## Mus musculus Nipal4 Magnesium transporter NIPA4 [Q8BZF2]

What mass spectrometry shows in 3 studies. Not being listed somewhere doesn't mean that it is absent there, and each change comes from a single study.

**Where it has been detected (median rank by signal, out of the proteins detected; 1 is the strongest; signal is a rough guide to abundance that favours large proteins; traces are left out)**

- brain [no. 5000 of 8300 (1 study)]

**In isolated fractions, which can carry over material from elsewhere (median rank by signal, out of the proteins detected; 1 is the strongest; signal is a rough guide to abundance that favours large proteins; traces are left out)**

- brain and spinal cord, myelin [no. 930 of 4400 (1 study)]

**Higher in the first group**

- back skin of adult mice | imiquimod with vehicle gel vs vehicle gel only | 3.6× (n=6)

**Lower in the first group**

- back skin of adult mice | zileuton vs vehicle gel, both with imiquimod | 1.5× (n=6)
- back skin of adult mice | cligosiban vs vehicle gel, both with imiquimod | 1.6× (n=6)